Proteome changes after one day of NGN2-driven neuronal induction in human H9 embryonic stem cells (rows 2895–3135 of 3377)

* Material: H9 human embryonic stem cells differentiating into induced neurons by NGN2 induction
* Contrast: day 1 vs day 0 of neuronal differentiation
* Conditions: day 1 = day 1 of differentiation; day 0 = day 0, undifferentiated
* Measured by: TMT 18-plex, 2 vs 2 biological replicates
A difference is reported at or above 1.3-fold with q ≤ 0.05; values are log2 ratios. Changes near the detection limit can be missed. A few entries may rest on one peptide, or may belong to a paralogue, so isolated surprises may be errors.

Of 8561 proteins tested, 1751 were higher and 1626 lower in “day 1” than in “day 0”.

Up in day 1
Isocitrate dehydrogenase [NADP], mitochondrial (IDH2) [P48735]: +0.5, 2/2 agree, q=0.0005; Bifunctional UDP-N-acetylglucosamine 2-epimerase/N-acetylmannosamine kinase (GNE) [Q9Y223]: +0.5, 2/2 agree, q=0.0002; COMM domain-containing protein 4 (COMMD4) [Q9H0A8]: +0.5, 2/2 agree, q=0.006; E3 ubiquitin-protein ligase AMFR (AMFR) [Q9UKV5]: +0.5, 2/2 agree, q=0.0004; MARVEL domain-containing protein 3 (MARVELD3) [Q96A59]: +0.5, 2/2 agree, q=0.002; Unconventional myosin-Va (MYO5A) [Q9Y4I1]: +0.5, 2/2 agree, q=0.002; Ubiquitin carboxyl-terminal hydrolase 40 (USP40) [Q9NVE5]: +0.5, 2/2 agree, q=0.001; Peroxisomal acyl-coenzyme A oxidase 1 (ACOX1) [Q15067]: +0.5, 2/2 agree, q=0.0005; Adenosine deaminase (ADA) [P00813]: +0.5, 2/2 agree, q=0.0003; Ras-related protein Rab-5B (RAB5B) [P61020]: +0.5, 2/2 agree, q=0.0002; Protein Shroom2 (SHROOM2) [Q13796]: +0.5, 2/2 agree, q=0.0001; Multiple inositol polyphosphate phosphatase 1 (MINPP1) [Q9UNW1]: +0.5, 2/2 agree, q=0.007; Osteoclast-stimulating factor 1 (OSTF1) [Q92882]: +0.5, 2/2 agree, q=0.0006; Neudesin (NENF) [Q9UMX5]: +0.5, 2/2 agree, q=0.008; Signal transducing adapter molecule 1 (STAM) [Q92783]: +0.5, 2/2 agree, q=0.0001; Endonuclease/exonuclease/phosphatase family domain-containing protein 1 (EEPD1) [Q7L9B9]: +0.5, 2/2 agree, q=0.05; SH3 domain-binding glutamic acid-rich-like protein 3 (SH3BGRL3) [Q9H299]: +0.5, 2/2 agree, q=0.0004; MARCKS-related protein (MARCKSL1) [P49006]: +0.5, 2/2 agree, q=0.0006; Adipocyte plasma membrane-associated protein (APMAP) [Q9HDC9]: +0.5, 2/2 agree, q=0.0002; Rho family-interacting cell polarization regulator 1 (RIPOR1) [Q6ZS17]: +0.5, 2/2 agree, q=0.0004.
Vacuolar protein-sorting-associated protein 36 (VPS36) [Q86VN1]: +0.5, 2/2 agree, q=0.0001; Tyrosine-protein phosphatase non-receptor type 4 (PTPN4) [P29074]: +0.5, 2/2 agree, q=0.004; Small conductance calcium-activated potassium channel protein 1 (KCNN1) [Q92952]: +0.5, 2/2 agree, q=0.03; Alpha-2-macroglobulin receptor-associated protein (LRPAP1) [P30533]: +0.5, 2/2 agree, q=0.004; Ubiquitin carboxyl-terminal hydrolase 1 (USP1) [O94782]: +0.5, 2/2 agree, q=0.0002; SUN domain-containing ossification factor (SUCO) [Q9UBS9]: +0.5, 2/2 agree, q=0.0001; Galactokinase (GALK1) [P51570]: +0.5, 2/2 agree, q=0.001; Kidney mitochondrial carrier protein 1 (SLC25A30) [Q5SVS4]: +0.5, 2/2 agree, q=0.02; Mucolipin-1 (MCOLN1) [Q9GZU1]: +0.5, 2/2 agree, q=0.02; BET1-like protein (BET1L) [Q9NYM9]: +0.5, 2/2 agree, q=0.008; Acid ceramidase (ASAH1) [Q13510]: +0.5, 2/2 agree, q=0.0002; Protein HID1 (HID1) [Q8IV36]: +0.5, 2/2 agree, q=0.002; RAC-beta serine/threonine-protein kinase (AKT2) [P31751]: +0.5, 2/2 agree, q=0.0003; 7SK snRNA methylphosphate capping enzyme (MEPCE) [Q7L2J0]: +0.5, 2/2 agree, q=0.0002; Sulfhydryl oxidase 2 (QSOX2) [Q6ZRP7]: +0.5, 2/2 agree, q=0.006; Oxysterols receptor LXR-beta (NR1H2) [P55055]: +0.5, 2/2 agree, q=0.01; Cytosolic phospholipase A2 (PLA2G4A) [P47712]: +0.5, 2/2 agree, q=0.0002; Fragile X messenger ribonucleoprotein 1 (FMR1) [Q06787]: +0.5, 2/2 agree, q=0.004; Exonuclease V (EXO5) [Q9H790]: +0.5, 2/2 agree, q=0.007; Succinate--CoA ligase [ADP/GDP-forming] subunit alpha, mitochondrial (SUCLG1) [P53597]: +0.5, 2/2 agree, q=0.0001.
Leukotriene A-4 hydrolase (LTA4H) [P09960]: +0.5, 2/2 agree, q=0.0003; E3 ubiquitin-protein ligase TTC3 (TTC3) [P53804]: +0.5, 2/2 agree, q=0.001; Glia maturation factor beta (GMFB) [P60983]: +0.5, 2/2 agree, q=0.0005; Serine/threonine-protein phosphatase 6 regulatory subunit 2 (PPP6R2) [O75170]: +0.5, 2/2 agree, q=0.0003; Transmembrane protein 65 (TMEM65) [Q6PI78]: +0.5, 2/2 agree, q=0.01; Phosphatidylserine synthase 2 (PTDSS2) [Q9BVG9]: +0.5, 2/2 agree, q=0.0002; Small integral membrane protein 19 (SMIM19) [Q96E16]: +0.5, 2/2 agree, q=0.003; Phosphoribosyltransferase domain-containing protein 1 (PRTFDC1) [Q9NRG1]: +0.5, 2/2 agree, q=0.0004; Serine/threonine-protein kinase SIK2 (SIK2) [Q9H0K1]: +0.5, 2/2 agree, q=0.002; Golgi pH regulator B (GPR89B) [P0CG08]: +0.5, 2/2 agree, q=0.0007; Oxysterol-binding protein-related protein 11 (OSBPL11) [Q9BXB4]: +0.5, 2/2 agree, q=0.0003; Guanidinoacetate N-methyltransferase (GAMT) [Q14353]: +0.5, 2/2 agree, q=0.001; Ganglioside-induced differentiation-associated protein 2 (GDAP2) [Q9NXN4]: +0.5, 2/2 agree, q=0.004; Mth938 domain-containing protein (AAMDC) [Q9H7C9]: +0.5, 2/2 agree, q=0.0004; Prefoldin subunit 5 (PFDN5) [Q99471]: +0.5, 2/2 agree, q=0.003; Ataxin-2-like protein (ATXN2L) [Q8WWM7]: +0.5, 2/2 agree, q=0.0002; WD repeat-containing protein 17 (WDR17) [Q8IZU2]: +0.5, 2/2 agree, q=0.02; SHC SH2 domain-binding protein 1 (SHCBP1) [Q8NEM2]: +0.4, 2/2 agree, q=0.0002; Protein NipSnap homolog 2 (NIPSNAP2) [O75323]: +0.4, 2/2 agree, q=0.002; Protein phosphatase Slingshot homolog 2 (SSH2) [Q76I76]: +0.4, 2/2 agree, q=0.0002.
Transforming acidic coiled-coil-containing protein 2 (TACC2) [O95359]: +0.4, 2/2 agree, q=0.0005; Histone H1.0 (H1-0) [P07305]: +0.4, 2/2 agree, q=0.004; DNA-directed RNA polymerase I subunit RPA43 (POLR1F) [Q3B726]: +0.4, 2/2 agree, q=0.002; Rab11 family-interacting protein 2 (RAB11FIP2) [Q7L804]: +0.4, 2/2 agree, q=0.001; Ubiquilin-1 (UBQLN1) [Q9UMX0]: +0.4, 2/2 agree, q=0.0005; Filamin-B (FLNB) [O75369]: +0.4, 2/2 agree, q=0.0003; Ribonucleoside-diphosphate reductase subunit M2 (RRM2) [P31350]: +0.4, 2/2 agree, q=0.002; Condensin-2 complex subunit D3 (NCAPD3) [P42695]: +0.4, 2/2 agree, q=0.0005; Isoform of O60333, Kinesin family member 1Bbeta isoform II (KIF1B) [Q4R9M9]: +0.4, 2/2 agree, q=0.0004; Leucine-rich repeat protein SHOC-2 (SHOC2) [Q9UQ13]: +0.4, 2/2 agree, q=0.005; Anaphase-promoting complex subunit 4 (ANAPC4) [Q9UJX5]: +0.4, 2/2 agree, q=0.0007; Interferon regulatory factor 6 (IRF6) [O14896]: +0.4, 2/2 agree, q=0.0003; EVI5-like protein (EVI5L) [Q96CN4]: +0.4, 2/2 agree, q=0.001; 5'-nucleotidase domain-containing protein 2 (NT5DC2) [Q9H857]: +0.4, 2/2 agree, q=0.0002; Secernin-1 (SCRN1) [Q12765]: +0.4, 2/2 agree, q=0.0002; Glycogen synthase kinase-3 alpha (GSK3A) [P49840]: +0.4, 2/2 agree, q=0.0003; Ethanolamine kinase 2 (ETNK2) [Q9NVF9]: +0.4, 2/2 agree, q=0.0005; Spectrin beta chain, non-erythrocytic 1 (SPTBN1) [Q01082]: +0.4, 2/2 agree, q=0.0002; Kinesin-1 heavy chain (KIF5B) [P33176]: +0.4, 2/2 agree, q=0.0004; Carbohydrate sulfotransferase 12 (CHST12) [Q9NRB3]: +0.4, 2/2 agree, q=0.002.
Atypical kinase COQ8A, mitochondrial (COQ8A) [Q8NI60]: +0.4, 2/2 agree, q=0.0005; F-box only protein 22 (FBXO22) [Q8NEZ5]: +0.4, 2/2 agree, q=0.0002; Inositol polyphosphate-4-phosphatase type I A (INPP4A) [Q96PE3]: +0.4, 2/2 agree, q=0.002; Required for meiotic nuclear division protein 1 homolog (RMND1) [Q9NWS8]: +0.4, 2/2 agree, q=0.0002; Ras-associating and dilute domain-containing protein (RADIL) [Q96JH8]: +0.4, 2/2 agree, q=0.005; Katanin p60 ATPase-containing subunit A-like 1 (KATNAL1) [Q9BW62]: +0.4, 2/2 agree, q=0.0005; Inhibitor of nuclear factor kappa-B kinase subunit alpha (CHUK) [O15111]: +0.4, 2/2 agree, q=0.0003; Guanine nucleotide-binding protein subunit beta-4 (GNB4) [Q9HAV0]: +0.4, 2/2 agree, q=0.002; Acidic leucine-rich nuclear phosphoprotein 32 family member A (ANP32A) [P39687]: +0.4, 2/2 agree, q=0.0003; N-acyl-phosphatidylethanolamine-hydrolyzing phospholipase D (NAPEPLD) [Q6IQ20]: +0.4, 2/2 agree, q=0.003; 26S proteasome non-ATPase regulatory subunit 10 (PSMD10) [O75832]: +0.4, 2/2 agree, q=0.001; Phagosome assembly factor 1 (PHAF1) [Q9BSU1]: +0.4, 2/2 agree, q=0.002; Dr1-associated corepressor (DRAP1) [Q14919]: +0.4, 2/2 agree, q=0.001; Acireductone dioxygenase (ADI1) [Q9BV57]: +0.4, 2/2 agree, q=0.0005; F-box/LRR-repeat protein 20 (FBXL20) [Q96IG2]: +0.4, 2/2 agree, q=0.02; E3 ubiquitin-protein ligase TRIM21 (TRIM21) [P19474]: +0.4, 2/2 agree, q=0.001; Biogenesis of lysosome-related organelles complex 1 subunit 3 (BLOC1S3) [Q6QNY0]: +0.4, 2/2 agree, q=0.02; GDNF family receptor alpha-1 (GFRA1) [P56159]: +0.4, 2/2 agree, q=0.02; Argininosuccinate lyase (ASL) [P04424]: +0.4, 2/2 agree, q=0.001; Gasdermin-E (GSDME) [O60443]: +0.4, 2/2 agree, q=0.003.
F-box only protein 4 (FBXO4) [Q9UKT5]: +0.4, 2/2 agree, q=0.008; Cell division cycle protein 27 homolog (CDC27) [P30260]: +0.4, 2/2 agree, q=0.0003; Mitochondrial disaggregase (CLPB) [Q9H078]: +0.4, 2/2 agree, q=0.0002; Malectin (MLEC) [Q14165]: +0.4, 2/2 agree, q=0.0006; Centrosomal protein of 44 kDa (CEP44) [Q9C0F1]: +0.4, 2/2 agree, q=0.0002; E3 ubiquitin-protein ligase TRIM32 (TRIM32) [Q13049]: +0.4, 2/2 agree, q=0.0002; TBC1 domain family member 24 (TBC1D24) [Q9ULP9]: +0.4, 2/2 agree, q=0.0002; GA-binding protein subunit beta-2 (GABPB2) [Q8TAK5]: +0.4, 2/2 agree, q=0.04; Guanine nucleotide-binding protein subunit alpha-11 (GNA11) [P29992]: +0.4, 2/2 agree, q=0.0004; F-box only protein 9 (FBXO9) [Q9UK97]: +0.4, 2/2 agree, q=0.0006; Histone-lysine N-methyltransferase NSD3 (NSD3) [Q9BZ95]: +0.4, 2/2 agree, q=0.002; Sorting nexin-13 (SNX13) [Q9Y5W8]: +0.4, 2/2 agree, q=0.0003; Microtubule-actin cross-linking factor 1, isoforms 1/2/3/4/5 (MACF1) [Q9UPN3]: +0.4, 2/2 agree, q=0.0002; Reticulocalbin-2 (RCN2) [Q14257]: +0.4, 2/2 agree, q=0.002; Lysophosphatidylcholine acyltransferase 1 (LPCAT1) [Q8NF37]: +0.4, 2/2 agree, q=0.0003; Dynein light chain Tctex-type 1 (DYNLT1) [P63172]: +0.4, 2/2 agree, q=0.04; Proline-rich protein 12 (PRR12) [Q9ULL5]: +0.4, 2/2 agree, q=0.005; Double-strand-break repair protein rad21 homolog (RAD21) [O60216]: +0.4, 2/2 agree, q=0.005; Spindlin-1 (SPIN1) [Q9Y657]: +0.4, 2/2 agree, q=0.006; Diphosphoinositol polyphosphate phosphohydrolase 3-alpha (NUDT10) [Q8NFP7]: +0.4, 2/2 agree, q=0.003.

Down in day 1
Large ribosomal subunit protein uL18m (MRPL18) [Q9H0U6]: -0.4, 2/2 agree, q=0.003; Transcription factor BTF3 (BTF3) [P20290]: -0.4, 2/2 agree, q=0.0003; Cytoplasmic dynein 2 heavy chain 1 (DYNC2H1) [Q8NCM8]: -0.4, 2/2 agree, q=0.0002; Retinol dehydrogenase 14 (RDH14) [Q9HBH5]: -0.4, 2/2 agree, q=0.002; U5 small nuclear ribonucleoprotein 200 kDa helicase (SNRNP200) [O75643]: -0.4, 2/2 agree, q=0.001; Protein LYRIC (MTDH) [Q86UE4]: -0.4, 2/2 agree, q=0.03; Ribosomal protein uL30-like (RPL7L1) [Q6DKI1]: -0.4, 2/2 agree, q=0.003; Small ribosomal subunit protein eS19 (RPS19) [P39019]: -0.4, 2/2 agree, q=0.001; Nucleolar RNA helicase 2 (DDX21) [Q9NR30]: -0.4, 2/2 agree, q=0.0005; Zinc finger protein Rlf (RLF) [Q13129]: -0.4, 2/2 agree, q=0.002; Ubiquitin carboxyl-terminal hydrolase 25 (USP25) [Q9UHP3]: -0.4, 2/2 agree, q=0.001; Serine/threonine-protein phosphatase 6 regulatory ankyrin repeat subunit C (ANKRD52) [Q8NB46]: -0.4, 2/2 agree, q=0.002; Heterogeneous nuclear ribonucleoprotein L (HNRNPL) [P14866]: -0.4, 2/2 agree, q=0.0003; Spindle and centriole-associated protein 1 (SPICE1) [Q8N0Z3]: -0.4, 2/2 agree, q=0.0003.
Histone-lysine N-methyltransferase, H3 lysine-79 specific (DOT1L) [Q8TEK3]: -0.4, 2/2 agree, q=0.003; Ribosome quality control complex subunit NEMF (NEMF) [O60524]: -0.4, 2/2 agree, q=0.0008; Proteasome subunit beta type-8 (PSMB8) [P28062]: -0.4, 2/2 agree, q=0.001; Tandem C2 domains nuclear protein (TC2N) [Q8N9U0]: -0.4, 2/2 agree, q=0.004; Ral guanine nucleotide dissociation stimulator-like 2 (RGL2) [O15211]: -0.4, 2/2 agree, q=0.0009; F-BAR and double SH3 domains protein 1 (FCHSD1) [Q86WN1]: -0.4, 2/2 agree, q=0.0007; Spindlin-2B (SPIN2B) [Q9BPZ2]: -0.4, 2/2 agree, q=0.0009; Nucleoporin Nup37 (NUP37) [Q8NFH4]: -0.4, 2/2 agree, q=0.002; N-alpha-acetyltransferase 25, NatB auxiliary subunit (NAA25) [Q14CX7]: -0.4, 2/2 agree, q=0.0002; Syntaxin-binding protein 4 (STXBP4) [Q6ZWJ1]: -0.4, 2/2 agree, q=0.01; Vacuolar ATPase assembly integral membrane protein VMA21 (VMA21) [Q3ZAQ7]: -0.4, 2/2 agree, q=0.02; Kinesin-like protein KIF3C (KIF3C) [O14782]: -0.4, 2/2 agree, q=0.0002; Isoform of Q2KHR3, Glutamine and serine-rich protein 1 (QSER1) [A0A3B3IRW6]: -0.4, 2/2 agree, q=0.0002; Nucleolar protein 12 (NOL12) [Q9UGY1]: -0.4, 2/2 agree, q=0.0003.
Leucine-rich repeat-containing protein 47 (LRRC47) [Q8N1G4]: -0.4, 2/2 agree, q=0.001; Msx2-interacting protein (SPEN) [Q96T58]: -0.4, 2/2 agree, q=0.007; Chaperone Ric-8A (RIC8A) [Q9NPQ8]: -0.4, 2/2 agree, q=0.0002; Pseudouridylate synthase RPUSD4, mitochondrial (RPUSD4) [Q96CM3]: -0.4, 2/2 agree, q=0.0005; Tumor necrosis factor alpha-induced protein 8 (TNFAIP8) [O95379]: -0.4, 2/2 agree, q=0.002; Receptor-type tyrosine-protein phosphatase kappa (PTPRK) [Q15262]: -0.4, 2/2 agree, q=0.001; Nuclear protein AMMECR1 (AMMECR1) [Q9Y4X0]: -0.4, 2/2 agree, q=0.007; Receptor-type tyrosine-protein phosphatase F (PTPRF) [P10586]: -0.4, 2/2 agree, q=0.0002; MAP/microtubule affinity-regulating kinase 4 (MARK4) [Q96L34]: -0.4, 2/2 agree, q=0.001; Cytochrome c oxidase assembly factor 7 (COA7) [Q96BR5]: -0.4, 2/2 agree, q=0.0007; Serine hydrolase BPHL (BPHL) [Q86WA6]: -0.4, 2/2 agree, q=0.001; Translation initiation factor eIF2B subunit epsilon (EIF2B5) [Q13144]: -0.4, 2/2 agree, q=0.01; 2-oxoglutarate and iron-dependent oxygenase domain-containing protein 3 (OGFOD3) [Q6PK18]: -0.4, 2/2 agree, q=0.009; THO complex subunit 4 (ALYREF) [Q86V81]: -0.4, 2/2 agree, q=0.0003.
Cytochrome b-c1 complex subunit 1, mitochondrial (UQCRC1) [P31930]: -0.4, 2/2 agree, q=0.0002; Tubulin-specific chaperone A (TBCA) [O75347]: -0.4, 2/2 agree, q=0.0005; Ubiquitin-like-conjugating enzyme ATG3 (ATG3) [Q9NT62]: -0.4, 2/2 agree, q=0.0005; Claudin-6 (CLDN6) [P56747]: -0.4, 2/2 agree, q=0.0002; Nucleophosmin (NPM1) [P06748]: -0.4, 2/2 agree, q=0.0004; Flavin reductase (NADPH) (BLVRB) [P30043]: -0.4, 2/2 agree, q=0.0002; Small ribosomal subunit protein mS39 (PTCD3) [Q96EY7]: -0.4, 2/2 agree, q=0.0003; 5-taurinomethyluridine-[tRNA] synthase subunit GTPB3, mitochondrial (GTPBP3) [Q969Y2]: -0.4, 2/2 agree, q=0.002; Formylglycine-generating enzyme (SUMF1) [Q8NBK3]: -0.4, 2/2 agree, q=0.0005; Microspherule protein 1 (MCRS1) [Q96EZ8]: -0.4, 2/2 agree, q=0.0006; Immunoglobulin superfamily member 1 (IGSF1) [Q8N6C5]: -0.4, 2/2 agree, q=0.001; Zinc finger protein 607 (ZNF607) [Q96SK3]: -0.4, 2/2 agree, q=0.006; Dimethyladenosine transferase (DIMT1) [Q9UNQ2]: -0.4, 2/2 agree, q=0.0003; DnaJ homolog subfamily B member 5 (DNAJB5) [O75953]: -0.4, 2/2 agree, q=0.0006.
Speckle targeted PIP5K1A-regulated poly(A) polymerase (TUT1) [Q9H6E5]: -0.4, 2/2 agree, q=0.0008; Cytoplasmic dynein 2 intermediate chain 2 (DYNC2I2) [Q96EX3]: -0.4, 2/2 agree, q=0.005; Isoform of Q9HCM7, Fibrosin-1-like protein (FBRSL1) [A0A3B3IRR3]: -0.4, 2/2 agree, q=0.003; DNA-directed RNA polymerases I, II, and III subunit RPABC1 (POLR2E) [P19388]: -0.4, 2/2 agree, q=0.0008; E3 ubiquitin-protein ligase RNF10 (RNF10) [Q8N5U6]: -0.4, 2/2 agree, q=0.0004; PC4 and SFRS1-interacting protein (PSIP1) [O75475]: -0.4, 2/2 agree, q=0.004; Nipped-B-like protein (NIPBL) [Q6KC79]: -0.4, 2/2 agree, q=0.002; Multifunctional protein CAD (CAD) [P27708]: -0.4, 2/2 agree, q=0.0004; Pre-mRNA 3'-end-processing factor FIP1 (FIP1L1) [Q6UN15]: -0.4, 2/2 agree, q=0.006; GMP reductase 2 (GMPR2) [Q9P2T1]: -0.4, 2/2 agree, q=0.0004; Protein transport protein Sec24D (SEC24D) [O94855]: -0.4, 2/2 agree, q=0.0003; Dynein axonemal assembly factor 10 (DNAAF10) [Q96MX6]: -0.4, 2/2 agree, q=0.0003; Transmembrane protein 177 (TMEM177) [Q53S58]: -0.4, 2/2 agree, q=0.002; All trans-polyprenyl-diphosphate synthase PDSS2 (PDSS2) [Q86YH6]: -0.4, 2/2 agree, q=0.0003.
Malonyl-CoA-acyl carrier protein transacylase, mitochondrial (MCAT) [Q8IVS2]: -0.4, 2/2 agree, q=0.0004; DNA mismatch repair protein Msh2 (MSH2) [P43246]: -0.4, 2/2 agree, q=0.0005; Protein kinase C and casein kinase substrate in neurons protein 1 (PACSIN1) [Q9BY11]: -0.4, 2/2 agree, q=0.03; Forkhead box protein N3 (FOXN3) [O00409]: -0.4, 2/2 agree, q=0.002; tRNA (32-2'-O)-methyltransferase regulator THADA (THADA) [Q6YHU6]: -0.4, 2/2 agree, q=0.0004; Splicing regulator ARVCF (ARVCF) [O00192]: -0.4, 2/2 agree, q=0.001; Uridine diphosphate glucose pyrophosphatase NUDT22 (NUDT22) [Q9BRQ3]: -0.4, 2/2 agree, q=0.008; Threonine aspartase 1 (TASP1) [Q9H6P5]: -0.4, 2/2 agree, q=0.002; Origin recognition complex subunit 2 (ORC2) [Q13416]: -0.4, 2/2 agree, q=0.0004; Protein PET100 homolog, mitochondrial (PET100) [P0DJ07]: -0.4, 2/2 agree, q=0.002; Serine/threonine-protein kinase WNK3 (WNK3) [Q9BYP7]: -0.4, 2/2 agree, q=0.0003; TBC1 domain family member 16 (TBC1D16) [Q8TBP0]: -0.4, 2/2 agree, q=0.0007; Vinculin (VCL) [P18206]: -0.4, 2/2 agree, q=0.0006; Leucine--tRNA ligase, mitochondrial (LARS2) [Q15031]: -0.4, 2/2 agree, q=0.0003.
Sorting nexin-8 (SNX8) [Q9Y5X2]: -0.4, 2/2 agree, q=0.0003; CTD small phosphatase-like protein (CTDSPL) [O15194]: -0.4, 2/2 agree, q=0.005; General transcription factor IIF subunit 1 (GTF2F1) [P35269]: -0.4, 2/2 agree, q=0.0003; 2-oxoglutarate and iron-dependent oxygenase domain-containing protein 2 (OGFOD2) [Q6N063]: -0.4, 2/2 agree, q=0.002; Palmitoyl-protein thioesterase 1 (PPT1) [P50897]: -0.4, 2/2 agree, q=0.0003; ATP-dependent RNA helicase DDX24 (DDX24) [Q9GZR7]: -0.4, 2/2 agree, q=0.001; Large ribosomal subunit protein uL3 (RPL3) [P39023]: -0.4, 2/2 agree, q=0.001; DDB1- and CUL4-associated factor 13 (DCAF13) [Q9NV06]: -0.4, 2/2 agree, q=0.01; Membrane-associated tyrosine- and threonine-specific cdc2-inhibitory kinase (PKMYT1) [Q99640]: -0.4, 2/2 agree, q=0.002; Ubiquinol-cytochrome c reductase complex assembly factor 6 (UQCC6) [Q69YU5]: -0.4, 2/2 agree, q=0.002; Small ribosomal subunit protein mS40 (MRPS18B) [Q9Y676]: -0.4, 2/2 agree, q=0.002; Zinc finger protein with KRAB and SCAN domains 4 (ZKSCAN4) [Q969J2]: -0.4, 2/2 agree, q=0.02; Sodium-dependent multivitamin transporter (SLC5A6) [Q9Y289]: -0.4, 2/2 agree, q=0.002; Biorientation of chromosomes in cell division protein 1-like 1 (BOD1L1) [Q8NFC6]: -0.4, 2/2 agree, q=0.001.
DNA-directed RNA polymerase III subunit RPC5 (POLR3E) [Q9NVU0]: -0.4, 2/2 agree, q=0.0005; Heterogeneous nuclear ribonucleoprotein F (HNRNPF) [P52597]: -0.4, 2/2 agree, q=0.0003; Large ribosomal subunit protein uL14 (RPL23) [P62829]: -0.4, 2/2 agree, q=0.0003; Actin-related protein 5 (ACTR5) [Q9H9F9]: -0.4, 2/2 agree, q=0.0003; Dermatan-sulfate epimerase (DSE) [Q9UL01]: -0.4, 2/2 agree, q=0.0006; Glutamine--fructose-6-phosphate aminotransferase [isomerizing] 1 (GFPT1) [Q06210]: -0.4, 2/2 agree, q=0.003; CD166 antigen (ALCAM) [Q13740]: -0.4, 2/2 agree, q=0.0003; G2/mitotic-specific cyclin-B1 (CCNB1) [P14635]: -0.4, 2/2 agree, q=0.0004; Carnosine N-methyltransferase (CARNMT1) [Q8N4J0]: -0.4, 2/2 agree, q=0.0007; Translation initiation factor eIF2B subunit beta (EIF2B2) [P49770]: -0.4, 2/2 agree, q=0.02; Ribosomal L1 domain-containing protein 1 (RSL1D1) [O76021]: -0.4, 2/2 agree, q=0.0004; Zinc finger CCCH domain-containing protein 4 (ZC3H4) [Q9UPT8]: -0.4, 2/2 agree, q=0.001; DNA damage-binding protein 2 (DDB2) [Q92466]: -0.4, 2/2 agree, q=0.001; Zinc phosphodiesterase ELAC protein 2 (ELAC2) [Q9BQ52]: -0.4, 2/2 agree, q=0.0003.
Cyclin-dependent kinase 5 (CDK5) [Q00535]: -0.4, 2/2 agree, q=0.001; Serine/threonine-protein kinase STK11 (STK11) [Q15831]: -0.4, 2/2 agree, q=0.0005; 26S proteasome non-ATPase regulatory subunit 14 (PSMD14) [O00487]: -0.4, 2/2 agree, q=0.0008; Eukaryotic translation elongation factor 1 epsilon-1 (EEF1E1) [O43324]: -0.4, 2/2 agree, q=0.0006; Chromatin remodeling regulator CECR2 (CECR2) [Q9BXF3]: -0.4, 2/2 agree, q=0.0009; Mediator of RNA polymerase II transcription subunit 24 (MED24) [O75448]: -0.4, 2/2 agree, q=0.004; Alcohol dehydrogenase class-3 (ADH5) [P11766]: -0.4, 2/2 agree, q=0.0007; Glyceraldehyde-3-phosphate dehydrogenase (GAPDH) [P04406]: -0.4, 2/2 agree, q=0.0003; Protein polybromo-1 (PBRM1) [Q86U86]: -0.4, 2/2 agree, q=0.005.